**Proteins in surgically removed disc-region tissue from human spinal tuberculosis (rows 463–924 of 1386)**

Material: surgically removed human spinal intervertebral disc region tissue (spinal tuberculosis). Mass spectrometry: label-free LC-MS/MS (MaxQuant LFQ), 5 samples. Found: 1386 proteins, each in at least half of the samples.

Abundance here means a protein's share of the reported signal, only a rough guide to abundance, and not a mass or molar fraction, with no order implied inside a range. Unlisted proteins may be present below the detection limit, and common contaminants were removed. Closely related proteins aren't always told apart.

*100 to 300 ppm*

- HRV Fab 027-VL (A2IPI6)
- ADD2
- AIFM1
- ANXA6
- AP2A1
- ARHGDIB
- C1S
- C8G
- CCL18
- CFHR1
- CFHR5
- COPG1
- CYB5R1
- DCXR
- DDX39B/DDX39A
- DLST
- DNPH1
- EEF1D
- EPX
- ERAP1
- FTH1
- GALK1
- GC
- GMPPA
- GRHPR
- HNRNPC
- HNRNPU
- HPRT1
- HRG
- HSPB1
- HTRA1
- HTRA3
- HYOU1
- MAGT1
- MPP1
- NAPA
- NCLN
- NDUFA5
- NDUFB4
- NDUFS1
- NSF
- OGDH
- P4HB
- PCBP2
- PDHA1
- PLA2G2A
- PPP2R1A
- PSMA2
- PSMB10
- PSMB6
- PSMC4
- PSMC6
- PSMD11
- PSMD3
- PYGB
- RAB10
- RPIA
- RPL28
- RPL36
- RPN2
- RPS10/RPS10P5
- RPS12
- RPS20
- RUVBL2
- SELENBP1
- SERPINA6
- SFXN1
- SRP68
- SSR4
- STT3A
- SUCLG1
- TCIRG1
- TFRC
- TPI1
- VAC14
- XPO1

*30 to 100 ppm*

- MS-F1 light chain variable region (A0A0X9V9B3)
- N90-VRC38.08 heavy chain variable region (A0A1W6IYI5)
- A1BG
- Beta-actin (A1E282)
- AARS1
- ABCE1
- ABHD16A
- ABI3BP
- ACADM
- ACADS
- ACOT9
- ACP1
- ACTR1B
- ADD1
- ADH5
- AHCY
- AHSG
- AK3
- ALAD
- ALDH18A1
- ALDH6A1
- ALDH9A1
- AMBP
- ANG
- ANXA1
- ANXA2
- ANXA3
- ANXA5
- AP1G1
- AP2M1
- AP2S1
- APMAP
- APOC2
- APOC3
- APOD
- APOH
- APOL1
- ARCN1
- ARF4
- ARHGAP1
- ASPN
- ASS1
- ATAD3A/ATAD3B
- ATG3
- ATG7
- ATP13A1
- ATP5F1EP2/ATP5F1E
- ATP6V1C1
- ATP6V1D
- ATP6V1E1
- ATP6V1G1
- Cryocrystalglobulin CC1 kappa light chain variable region (B1N7B8)
- Lactotransferrin (B3VMW0)
- cDNA FLJ53025, highly similar to Complement C4-B (B7Z1F8)
- Lysosomal alpha-glucosidase (B7Z5V6)
- BCAT1
- C1QBP
- C4BPB
- CA3
- CAPG
- CAPN2
- CAPNS1
- CAPZA2
- CARM1
- CAVIN1
- CCDC80
- CDA
- CDH1
- CFB
- CFP
- CHMP1B
- CHMP2A
- CHMP4A
- CLC
- CLEC3A
- CNMD
- COASY
- COL1A2
- COL2A1
- COL6A2
- COMT
- COPB1
- COPB2
- CORO1B
- COX2
- COX5B
- CPVL
- CRTAP
- CRYAB
- CSK
- CSNK2B
- CTSC
- CTSZ
- CXCL12
- CYB5R3
- CYC1
- CYFIP1
- CYP27A1
- CYRIB
- DARS1
- DCTN1
- DDAH2
- DDI2
- DDX1
- DDX17
- DDX3X
- DERA
- DHX15
- DKFZp686K03196
- DNAJA2
- DNAJB11
- DNAJC13
- DOCK10
- DPT
- DPYD
- DSTN
- ECH1
- ECI1
- EEF1B2
- EFEMP1
- EFEMP2
- EHD2
- EIF2S1
- EIF2S3/EIF2S3B
- EIF3A
- EIF3E
- EIF3L
- EIF4A3
- ERO1A
- ETF1
- ETFB
- ETHE1
- EZR
- FARSA
- FARSB
- FAU
- FBLN5
- FBXO7
- FECH
- FHL1
- FLII
- FLNB
- FMNL1
- FN3K
- GAA
- GARS1
- GCA
- GDI1
- GGH
- GIMAP1
- GIMAP4
- GLRX
- GMFG
- GMPR
- GMPS
- GPD2
- H1-10
- HABP2
- HADH
- HBB
- HBZ
- HDLBP
- HECTD3
- HEL-176
- HMBS
- HMGB1
- HMGB2
- HNRNPD
- HNRNPL
- HNRNPM
- HSD17B10
- HSD17B12
- HSPG2
- HTRA2
- IARS2
- IDH3B
- IGF2R
- IGK@
- IGKV2-24/IGKV2D-24
- IGLV1-40
- IGLV3-25
- ILF3
- ILVBL
- IMPDH2
- ITGAX
- ITGB2
- Beta globin (K4EN30)
- KARS1
- KCTD12
- KRAS
- KYNU
- LAMA5
- LARS1
- LECT2
- LGALS3
- LGALS9
- LONP1
- LOX
- LRP1
- LXN
- LYN
- LYPLA1
- MAP2K1
- MARS1
- MASP2
- MAT2A
- MAT2B
- MGAT1
- MMP1
- MMP3
- MOGS
- MTCH2
- MUT
- MYL12A/MYL12B/MYL9
- MYO1B
- MYO1D
- MYO1F
- MYOF
- NAP1L1
- NAP1L4
- NARS1
- NAXE
- NCEH1
- NCKAP1L
- NCL
- NDRG1
- NDUFA12
- NDUFA13
- NDUFA9
- NDUFB10
- NDUFB9
- NDUFS2
- NIBAN2
- NIPSNAP1
- NMES1
- NONO
- NPM1
- OAS3
- OLA1
- OLFM4
- OLFML3
- OPA3
- ORM1/ORM2
- OTUB1
- Immunoglobulin alpha-2 heavy chain (P0DOX2)
- P4HA1
- PABPN1/BCL2L2
- PADI2
- PADI4
- PAFAH1B1
- PAPSS2
- PCMT1
- PDCD6
- PDE12
- PDHB
- PDIA3
- PDXP
- PEX11B
- PFAS
- PFKM
- PGLYRP2
- PGM2
- PGP
- PHGDH
- PIP4K2A
- POR
- PPA1
- PPME1
- PPP2CB
- PRDX5
- PRKAA1
- PRKACA/PRKACB
- PRKAR1A
- PRKCD
- PRKCSH
- PRMT5
- PRPF19
- PRPSAP1
- PRPSAP2
- PSMB3
- PSMB4
- PSMB7
- PSMB9
- PSMC1
- PSMC3
- PSMD1
- PSMD12
- PSMD14
- PSMD4
- PSMD5
- PTGES3
- PTN
- PTPA
- PTPRC
- PXDN
- Tubulin beta chain (Q8IWP6)
- RAB14
- RAB18
- RAB2A
- RAB5C
- RAB8A
- RALY
- RANBP1
- RAP2B
- RETN
- RHOA
- RNF123
- RNF213
- RPL10
- RPL18A
- RPS15
- RPS23
- RPS24
- RPS26P11/RPS26
- RPS27A
- RRBP1
- RTCB
- RUVBL1
- S100A10
- SARS1
- SCFD1
- SEC11A
- SEC13
- SEC22B
- SEC31A
- SEPTIN9
- SERPINA4
- SERPINA5
- SERPINB6
- SERPING1
- SFPQ
- SLC25A1
- SLC25A11
- SLC25A13
- SLC25A5
- SNCA
- SND1
- SNRNP70
- SNRPB/SNRPN
- SNRPD2
- SNRPG/SNRPGP15
- SNX2
- SOD2
- SOD3
- SPCS2
- SRI
- SRM
- ST13/ST13P5
- STOML2
- STT3B
- STXBP2
- SUCLA2
- SULT1A1/SULT1A2
- SYNCRIP
- TAGLN2
- TALDO1
- TANGO2
- TARDBP
- TARS1
- TBL2
- TKFC
- TMT1A
- TNFAIP2
- TNPO1/TNPO2
- TPP2
- TPT1
- TST
- TTC38
- TTLL12
- TWF2
- TXN
- TXNDC5
- UAP1/UAP1L1
- UBE2M
- UBE2V1
- UGDH
- UGGT1
- VASP
- VCL
- VDAC3
- VPS26A
- VPS35
- WDFY1
- XPO7
- YOD1
- YWHAG